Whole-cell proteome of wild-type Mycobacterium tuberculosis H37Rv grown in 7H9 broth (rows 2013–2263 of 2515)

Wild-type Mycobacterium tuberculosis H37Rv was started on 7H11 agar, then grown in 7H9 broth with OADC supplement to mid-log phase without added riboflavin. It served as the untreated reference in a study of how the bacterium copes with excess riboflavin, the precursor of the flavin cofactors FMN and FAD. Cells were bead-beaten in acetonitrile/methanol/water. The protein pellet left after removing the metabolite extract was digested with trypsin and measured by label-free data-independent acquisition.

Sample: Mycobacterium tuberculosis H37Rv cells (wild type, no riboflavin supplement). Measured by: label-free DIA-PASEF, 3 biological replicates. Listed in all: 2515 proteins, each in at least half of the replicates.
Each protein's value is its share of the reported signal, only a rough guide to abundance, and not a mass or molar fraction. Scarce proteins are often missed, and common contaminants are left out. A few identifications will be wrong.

2013. Probable doxorubicin resistance ABC transporter permease protein DrrC (drrC) [P9WG21]: 59 ppm
2014. Possible oxidoreductase (Rv0245): 59 ppm
2015. Uncharacterized protein Rv1417 (Rv1417) [P9WLY1]: 58 ppm
2016. Possible transcriptional regulatory protein (possibly TetR/AcrR-family) (Rv0328): 58 ppm
2017. DegV domain-containing protein Rv2417c (Rv2417c) [P9WP05]: 58 ppm
2018. Polyprenol-phosphate-mannose--protein mannosyltransferase (pmt) [P9WN05]: 58 ppm
2019. Probable acyl-CoA dehydrogenase FadE32 (fadE32) [Rv3563]: 58 ppm
2020. Transcriptional regulatory protein (Rv2017): 58 ppm
2021. Probable enoyl-CoA hydratase EchA18 (enoyl hydrase) (unsaturated acyl-CoA hydratase) (crotonase) (echA18) [Rv3373]: 58 ppm
2022. Putative S-adenosyl-L-methionine-dependent methyltransferase Rv1729c (Rv1729c) [P9WFH9]: 58 ppm
2023. ESAT-6-like protein EsxG (esxG) [O53692]: 58 ppm
2024. Probable transcriptional regulatory protein (probably LuxR/UhpA-family) (Rv0386): 58 ppm
2025. Ribonuclease VapC3 (vapC3) [P9WFB7]: 58 ppm
2026. D-alanyl-D-alanine carboxypeptidase DacB2 (dacB2) [I6Y204]: 58 ppm
2027. Conserved hypothetical protein (Rv0857): 57 ppm
2028. Possible type I restriction/modification system DNA methylase HsdM (M protein) (DNA methyltransferase) (hsdM) [Rv2756c]: 57 ppm
2029. Oxidative stress regulator AosR (aosR) [P9WM25]: 57 ppm
2030. Putative HTH-type transcriptional regulator Rv1287 (Rv1287) [P9WME3]: 57 ppm
2031. Conserved hypothetical protein (Rv0839): 57 ppm
2032. Possible conserved lipoprotein LpqK (lpqK) [Rv0399c]: 57 ppm
2033. D-alanyl-D-alanine carboxypeptidase DacB1 (dacB1) [O53380]: 57 ppm
2034. Conserved hypothetical protein (Rv0029): 57 ppm
2035. Possible alanine rich dehydrogenase (Rv2997): 57 ppm
2036. Purine nucleoside phosphorylase (punA) [P9WP01]: 57 ppm
2037. Probable lipid carrier protein or keto acyl-CoA thiolase Ltp3 (ltp3) [Rv3523]: 57 ppm
2038. Ribonuclease VapC11 (vapC11) [P9WFA5]: 57 ppm
2039. Possible membrane acyltransferase (Rv0517): 57 ppm
2040. Type-5 uracil-DNA glycosylase (udgB) [P9WM53]: 57 ppm
2041. Ribonuclease VapC25 (vapC25) [P9WF85]: 57 ppm
2042. Protein NrdI (nrdI) [P9WIZ3]: 56 ppm
2043. Alpha-ketoglutarate-dependent sulfate ester dioxygenase (Rv3406) [P9WKZ1]: 56 ppm
2044. Carboxylesterase LipT (lipT) [Rv2045c]: 56 ppm
2045. Sulfur carrier protein CysO (cysO) [P9WP33]: 56 ppm
2046. Fatty acid ABC transporter ATP-binding/permease protein (Rv1272c) [P9WQJ3]: 56 ppm
2047. ATP-dependent 6-phosphofructokinase isozyme 2 (pfkB) [P9WID3]: 56 ppm
2048. Uncharacterized protein Rv2307c (Rv2307c) [P9WLC7]: 56 ppm
2049. Uncharacterized protein Rv2001 (Rv2001) [P9WLN5]: 56 ppm
2050. Uncharacterized monooxygenase Rv0892 (Rv0892) [P9WNG1]: 56 ppm
2051. Putative cytochrome P450 139 (cyp139) [P9WPM1]: 56 ppm
2052. Uncharacterized protein Rv3766 (Rv3766) [O69731]: 56 ppm
2053. Probable conserved integral membrane alanine and valine and leucine rich protein (Rv2690c): 56 ppm
2054. Conserved alanine and valine and glycine rich protein (Rv2689c): 56 ppm
2055. Probable threonine/serine exporter (Rv3737) [O69704]: 55 ppm
2056. Cholesterol ring-cleaving hydrolase IpdA subunit (ipdA) [P9WPW1]: 55 ppm
2057. Phthiocerol/phthiodiolone dimycocerosyl transferase (papA5) [P9WIN5]: 55 ppm
2058. S-methyl-5'-thioadenosine phosphorylase (mtnP) [O06401]: 55 ppm
2059. Probable integral membrane protein (Rv0537c): 55 ppm
2060. Putative envelope-preserving system protein Rv2743c (Rv2743c) [I6YA50]: 55 ppm
2061. Possible transcriptional regulatory protein (probably TetR-family) (Rv0238): 55 ppm
2062. Putative HTH-type transcriptional regulator Rv0890c (Rv0890c) [P9WMG1]: 55 ppm
2063. Possible exported alanine and valine rich protein (Rv2668): 55 ppm
2064. tRNA-specific 2-thiouridylase MnmA (mnmA) [P9WJS5]: 55 ppm
2065. Conserved hypothetical protein (Rv1190): 55 ppm
2066. Probable export or membrane protein (Rv1382): 55 ppm
2067. Copper-sensing transcriptional repressor CsoR (csoR) [P9WP49]: 55 ppm
2068. DUF1802 family protein (Rv2825c): 55 ppm
2069. [Acyl-carrier-protein] phosphodiesterase PptH (pptH) [I6YEE1]: 55 ppm
2070. Adenine DNA glycosylase (mutY) [P9WQ09]: 55 ppm
2071. Probable methanol dehydrogenase transcriptional regulatory protein MoxR3 (moxR3) [Rv3164c]: 54 ppm
2072. Uncharacterized protein Rv0090 (Rv0090) [P9WM71]: 54 ppm
2073. Exopolyphosphatase 2 (ppx2) [P96374]: 54 ppm
2074. Ribonuclease VapC46 (vapC46) [O50411]: 54 ppm
2075. Uncharacterized glycosyltransferase Rv1514c (Rv1514c) [P9WMX9]: 54 ppm
2076. Conserved protein (Rv1864c): 54 ppm
2077. Probable transcriptional regulatory protein (Rv0078): 53 ppm
2078. Possible lipoprotein LpqQ (lpqQ) [Rv0835]: 53 ppm
2079. Probable ECF RNA polymerase sigma factor SigI (sigI) [P9WGH3]: 53 ppm
2080. DNA-binding protein Rv2175c (Rv2175c) [O53509]: 53 ppm
2081. Transcriptional activator protein (Rv2370c): 53 ppm
2082. Lipoyl synthase (lipA) [P9WK91]: 53 ppm
2083. Probable molybdenum cofactor biosynthesis protein MoeB2 (MPT-synthase sulfurylase) (molybdopterin synthase sulphurylase) (moeB2) [Rv3116]: 53 ppm
2084. Multidomain regulatory protein Rv1364c (Rv1364c) [P9WLZ7]: 53 ppm
2085. Probable transcriptional regulatory protein (Rv1773c): 53 ppm
2086. Putative acetyl hydrolase MbtJ (mbtJ) [Rv2385]: 53 ppm
2087. Acetyltransferase Pat (Rv0998) [O05581]: 52 ppm
2088. Medium/long-chain-fatty-acid--[acyl-carrier-protein] ligase FadD10 (fadD10) [P9WQ55]: 52 ppm
2089. Uncharacterized HTH-type transcriptional regulator Rv0081 (Rv0081) [P9WMI7]: 52 ppm
2090. D-glycerol 3-phosphate phosphatase (Rv1692) [O33194]: 52 ppm
2091. 3-dehydroquinate dehydratase (aroQ) [P9WPX7]: 52 ppm
2092. Uncharacterized protein Rv1289 (Rv1289) [P9WM37]: 52 ppm
2093. 3-ketosteroid-9-alpha-monooxygenase, ferredoxin reductase component (hmp) [P9WJ93]: 52 ppm
2094. Conserved alanine rich protein (Rv2844): 52 ppm
2095. Possible transcriptional regulatory protein (possibly TetR-family) (Rv0067c): 52 ppm
2096. Probable membrane protein (Rv1004c): 52 ppm
2097. Probable enoyl-CoA hydratase EchA7 (enoyl hydrase) (unsaturated acyl-CoA hydratase) (crotonase) (echA7) [Rv0971c]: 52 ppm
2098. F420H(2)-dependent reductase Rv1155 (Rv1155) [O06553]: 52 ppm
2099. Transcriptional regulator Rv3488 (Rv3488) [I6X7F9]: 52 ppm
2100. Probable sulfate-binding lipoprotein SubI (subI) [Rv2400c]: 51 ppm
2101. Uncharacterized protein Rv0498 (Rv0498) [P9WKU1]: 51 ppm
2102. PGL/p-HBAD biosynthesis rhamnosyltransferase (Rv2962c) [P9WN09]: 51 ppm
2103. HTH-type transcriptional repressor Rv3405c (Rv3405c) [P9WMC3]: 51 ppm
2104. Cell division protein SepF (sepF) [P9WGJ5]: 51 ppm
2105. Transcriptional regulatory protein TrcR (trcR) [L7N689]: 51 ppm
2106. Conserved hypothetical alanine rich protein (Rv2695): 51 ppm
2107. Probable acyl-CoA thioesterase II TesB1 (tesB1) [Rv1618]: 51 ppm
2108. Conserved protein (Rv3698): 51 ppm
2109. Uncharacterized protein Rv2102 (Rv2102) [O53500]: 51 ppm
2110. KANL3/Tex30 alpha/beta hydrolase-like domain-containing protein (Rv0421c): 51 ppm
2111. Aminoglycoside 2'-N-acetyltransferase (aac) [P9WQG9]: 51 ppm
2112. Probable conserved ATP-binding protein ABC transporter (Rv1687c): 51 ppm
2113. DoxX family protein (Rv3005c): 51 ppm
2114. Nucleoside triphosphate pyrophosphatase (Rv3282) [P9WK27]: 51 ppm
2115. GTPase Era (era) [P9WNK9]: 50 ppm
2116. Conserved hypothetical protein (Rv0434): 50 ppm
2117. Diacylglycerol kinase (dagK) [P9WP29]: 50 ppm
2118. Diglucosylglycerate octanoyltransferase (octT) [P71725]: 50 ppm
2119. Probable conserved lipoprotein LpqO (lpqO) [Rv0604]: 50 ppm
2120. ATP-dependent helicase DinG (dinG) [P9WMR5]: 50 ppm
2121. Probable carboxylesterase Culp2 (cut2) [P9WP41]: 50 ppm
2122. Polyketide synthase-like Pks10 (pks10) [P9WPF5]: 50 ppm
2123. Phospholipid/glycerol acyltransferase domain-containing protein (Rv1428c): 49 ppm
2124. Probable conserved membrane protein (Rv0012): 49 ppm
2125. Possible glyoxalase II (hydroxyacylglutathione hydrolase) (GLX II) (Rv0634c): 49 ppm
2126. Uncharacterized protein Rv0898c (Rv0898c) [P9WKP5]: 49 ppm
2127. Conserved protein (Rv0791c): 49 ppm
2128. Zinc uptake regulation protein (zur) [P9WN85]: 49 ppm
2129. Restriction endonuclease (Rv3190c): 49 ppm
2130. Uncharacterized membrane protein Rv3835 (Rv3835) [P9WKW5]: 49 ppm
2131. Glutamate--cysteine ligase EgtA (egtA) [P9WPK7]: 49 ppm
2132. Possible magnesium and cobalt transport transmembrane protein CorA (corA) [Rv1239c]: 49 ppm
2133. Uncharacterized HIT-like protein Rv0759c (Rv0759c) [P9WML3]: 49 ppm
2134. Possible hydrolase (Rv3762c): 49 ppm
2135. tRNA(Ile)-lysidine synthase (tilS) [P9WG53]: 49 ppm
2136. Uncharacterized protein Rv1520 (Rv1520) [P9WLV5]: 49 ppm
2137. 1-deoxy-D-xylulose 5-phosphate reductoisomerase (dxr) [P9WNS1]: 48 ppm
2138. Anti-sigma-F factor antagonist RsfB (rsfB) [P9WGE1]: 48 ppm
2139. Probable esterase LipO (lipO) [Rv1426c]: 48 ppm
2140. Conserved hypothetical proline and threonine rich protein (Rv0312): 48 ppm
2141. Possible transcriptional regulatory protein (probably TetR-family) (Rv3055): 48 ppm
2142. Nitrate reductase-like protein NarX (narX) [P9WJQ1]: 48 ppm
2143. Conserved protein (Rv0358): 48 ppm
2144. Uncharacterized protein Rv2923c (Rv2923c) [P9WL19]: 48 ppm
2145. Conserved protein (Rv2052c): 48 ppm
2146. Sensory transduction protein RegX3 (regX3) [P9WGL9]: 47 ppm
2147. Type B diterpene cyclase (Rv3377c) [O50406]: 47 ppm
2148. Anthranilate synthase component 2 (trpG) [P9WN35]: 47 ppm
2149. Probable transport protein MmpL12 (mmpL12) [P9WJT7]: 47 ppm
2150. Hypothetical protein (Rv1887): 47 ppm
2151. Unknown protein (Rv3243c): 47 ppm
2152. Conserved hypothetical protein (Rv3081): 47 ppm
2153. Probable lipoprotein LppE (lppE) [O07750]: 47 ppm
2154. Uncharacterized PPE family protein PPE38 (PPE38) [P9WHZ9]: 47 ppm
2155. Possible multi-functional enzyme with acyl-CoA-reductase activity AcrA1 (acrA1) [Rv3391]: 47 ppm
2156. Possible lipid transfer protein or keto acyl-CoA thiolase Ltp4 (ltp4) [Rv3522]: 47 ppm
2157. Probable cob(I)alamin adenosyltransferase CobO (corrinoid adenosyltransferase) (corrinoid adotransferase activity) (cobO) [Rv2849c]: 47 ppm
2158. Acyl-CoA dehydrogenase FadE29 (fadE29) [P71858]: 47 ppm
2159. Methyltransferase type 11 domain-containing protein (Rv0329c): 47 ppm
2160. Probable transcriptional regulatory protein (Rv1167c): 47 ppm
2161. 3-oxo-4,17-pregnadiene-20-carboxyl-CoA hydratase alpha subunit (chsH2) [I6YGF8]: 47 ppm
2162. Possible hydrolase (Rv2800): 47 ppm
2163. Uncharacterized protein (Rv2474c): 46 ppm
2164. Sec translocon accessory complex subunit YajC (yajC) [P9WL75]: 46 ppm
2165. Glucosyl-3-phosphoglycerate synthase (gpgS) [P9WMW9]: 46 ppm
2166. HTH-type transcriptional activator FasR (fasR) [O05858]: 46 ppm
2167. Peptidoglycan endopeptidase RipB (ripB) [P9WHU5]: 46 ppm
2168. Probable epoxide hydrolase MesT (epoxide hydratase) (arene-oxide hydratase) (mesT) [Rv3176c]: 46 ppm
2169. Possible enoyl-CoA hydratase EchA4 (enoyl hydrase) (unsaturated acyl-CoA hydratase) (crotonase) (echA4) [Rv0673]: 45 ppm
2170. 1-acylglycerol-3-phosphate O-acyltransferase (Rv2182c): 45 ppm
2171. RNA-binding protein (Rv1976c): 45 ppm
2172. Probable conserved lipoprotein (Rv1922): 45 ppm
2173. Conserved protein (Rv1025): 45 ppm
2174. DNA-directed RNA polymerase subunit omega (rpoZ) [P9WGY5]: 45 ppm
2175. DUF1697 domain-containing protein (Rv1154c): 45 ppm
2176. Probable Sn-glycerol-3-phosphate transport ATP-binding protein ABC transporter UgpC (ugpC) [Rv2832c]: 45 ppm
2177. Methyl-branched lipid omega-hydroxylase (cyp124) [P9WPP3]: 45 ppm
2178. Putative prophage phiRv2 integrase (Rv2659c) [P9WMB3]: 45 ppm
2179. Precorrin-8X methylmutase (cobH) [P9WP87]: 45 ppm
2180. Probable transcriptional regulatory protein (probably TetR-family) (Rv2506): 45 ppm
2181. Carboxylesterase/phospholipase LipF (lipF) [O06350]: 45 ppm
2182. Possible monooxygenase (Rv1936): 45 ppm
2183. Uncharacterized protein Rv3788 (Rv3788) [P9WKW7]: 45 ppm
2184. NAD(+) phosphorylase MbcT (mbcT) [P9WLP9]: 45 ppm
2185. Ribonuclease VapC43 (vapC43) [P9WF55]: 45 ppm
2186. Probable dehydrogenase (Rv1432): 45 ppm
2187. Probable redox regulatory protein Rv0495c (Rv0495c) [P9WKU5]: 45 ppm
2188. tRNA threonylcarbamoyladenosine biosynthesis protein TsaE (tsaE) [P9WFS7]: 44 ppm
2189. Putative 8-oxo-dGTP diphosphatase 3 (mutT3) [P9WIX9]: 44 ppm
2190. Conserved protein (Rv1186c): 44 ppm
2191. Uncharacterized oxidoreductase Rv0945 (Rv0945) [P9WGR7]: 44 ppm
2192. Probable transmembrane protein (Rv1227c): 44 ppm
2193. Uncharacterized oxidoreductase Rv2900c (Rv2900c) [P9WJP9]: 44 ppm
2194. tRNA dimethylallyltransferase (miaA) [P9WJW1]: 43 ppm
2195. Mycobactin import ATP-binding/permease protein IrtA (irtA) [P9WQJ9]: 43 ppm
2196. Unknown protein (Rv0123): 43 ppm
2197. DUF1214 domain-containing protein (Rv3531c): 43 ppm
2198. Oligopeptide transport system permease protein OppB (oppB) [P9WFZ7]: 43 ppm
2199. Uncharacterized protein Rv0953c (Rv0953c) [P9WKN5]: 43 ppm
2200. Soluble secreted antigen MPT53 (mpt53) [P9WG65]: 43 ppm
2201. Uncharacterized protein Rv0093c (Rv0093c) [P9WM69]: 42 ppm
2202. R2-like ligand binding oxidase (nrdB) [P9WH69]: 42 ppm
2203. Transglutaminase-like domain-containing protein (Rv0790c): 42 ppm
2204. Cholesterol ring-cleaving hydrolase IpdB subunit (ipdB) [P9WPV9]: 42 ppm
2205. Uncharacterized protein Rv1995 (Rv1995) [P9WLP3]: 42 ppm
2206. TIGR03089 family protein (Rv3268) [P96873]: 42 ppm
2207. Ribonuclease VapC37 (vapC37) [O53501]: 42 ppm
2208. Uncharacterized protein Rv0049 (Rv0049) [P9WM85]: 42 ppm
2209. Formamidopyrimidine-DNA glycosylase 1 (fpg1) [P9WNC3]: 42 ppm
2210. 17-hydroxy-3-oxo-4-pregnene-20-carboxyl-CoA lyase (ltp2) [I6Y3T7]: 42 ppm
2211. Conserved hypothetical protein (Rv0775): 41 ppm
2212. Putative cytochrome P450 141 (cyp141) [P9WPL7]: 41 ppm
2213. cAMP/cGMP dual specificity phosphodiesterase Rv0805 (Rv0805) [P9WP65]: 41 ppm
2214. Conserved hypothetical protein (Rv2375): 41 ppm
2215. Potassium-transporting ATPase ATP-binding subunit (kdpB) [P9WPU3]: 40 ppm
2216. Valine--pyruvate aminotransferase (aspB) [P96847]: 40 ppm
2217. Cytidine deaminase (cdd) [P9WPH3]: 40 ppm
2218. Uncharacterized protein Rv2568c (Rv2568c) [P9WL95]: 40 ppm
2219. Putative antitoxin VapB10 (vapB10) [P9WLZ1]: 40 ppm
2220. TIGR03085 family protein (Rv1929c): 40 ppm
2221. Uncharacterized protein Rv0559c (Rv0559c) [P9WKL3]: 40 ppm
2222. Probable conserved membrane protein (Rv3587c): 40 ppm
2223. Probable monooxygenase (Rv0385): 40 ppm
2224. Conserved protein (Rv3472): 39 ppm
2225. Endoribonuclease MazF6 (mazF6) [P9WII3]: 39 ppm
2226. Possible oxidoreductase (Rv0063): 39 ppm
2227. Probable ATP/GTP-binding protein (Rv3362c): 39 ppm
2228. Coenzyme Q-binding protein COQ10 START domain-containing protein (Rv1883c): 39 ppm
2229. Probable conserved lipoprotein LppL (lppL) [Rv2138]: 39 ppm
2230. Conserved hypothetical protein (Rv0185): 39 ppm
2231. Ribonuclease VapC4 (vapC4) [O07783]: 39 ppm
2232. Histidinol-phosphate aminotransferase Rv2231c (Rv2231c) [P9WQ89]: 39 ppm
2233. Ribonuclease VapC38 (vapC38) [O53219]: 39 ppm
2234. Probable esterase/lipase LipP (lipP) [Rv2463]: 39 ppm
2235. Probable transposase fusion protein (Rv3327): 39 ppm
2236. Uncharacterized protein Rv1502 (Rv1502) [P9WLW7]: 39 ppm
2237. Conserved hypothetical Mce associated alanine and valine rich protein (Rv3493c): 39 ppm
2238. GDSL lipase Rv0518 (Rv0518) [O33363]: 39 ppm
2239. Possible GDP-mannose 4,6-dehydratase Gca (GDP-D-mannose dehydratase) (gca) [Rv0112]: 39 ppm
2240. Uncharacterized protein Rv1501 (Rv1501) [P9WI91]: 38 ppm
2241. Possible hydrolase (Rv3677c): 38 ppm
2242. Possible transcriptional regulatory protein (Rv0339c): 38 ppm
2243. Hypothetical protein (Rv2423): 38 ppm
2244. Polyketide synthetase MbtC (polyketide synthase) (mbtC) [Rv2382c]: 38 ppm
2245. Conserved hypothetical protein (Rv1066): 38 ppm
2246. Probable dehydrogenase (Rv0697): 38 ppm
2247. Probable transcriptional regulatory protein (Rv2884): 38 ppm
2248. Serine/threonine-protein kinase PknL (pknL) [P9WI63]: 38 ppm
2249. Ribonuclease P protein component (rnpA) [P9WGZ3]: 38 ppm
2250. Possible conserved membrane protein (Rv1610): 38 ppm
2251. Alpha-(1->3)-arabinofuranosyltransferase (aftD) [P96419]: 38 ppm
2252. Possible transferase (Rv3729): 37 ppm
2253. Sterol 14alpha-demethylase (cyp51) [P9WPP9]: 37 ppm
2254. Unknown protein (Rv3768): 37 ppm
2255. HTH-type transcriptional regulator VirS (virS) [P9WMJ3]: 37 ppm
2256. Histidine N-alpha-methyltransferase (egtD) [P9WN47]: 37 ppm
2257. Malto-oligosyltrehalose trehalohydrolase (treZ) [P9WQ23]: 37 ppm
2258. Possible transcriptional regulatory protein (possibly TetR-family) (Rv0275c): 37 ppm
2259. Cytochrome P450 130 (cyp130) [P9WPN5]: 37 ppm
2260. Unknown protein (Rv3819): 37 ppm
2261. Uncharacterized HTH-type transcriptional regulator Rv0043c (Rv0043c) [P9WMG9]: 37 ppm
2262. Conserved protein (Rv3136A): 37 ppm
2263. DNA ligase D polymerase domain-containing protein (Rv0269c): 37 ppm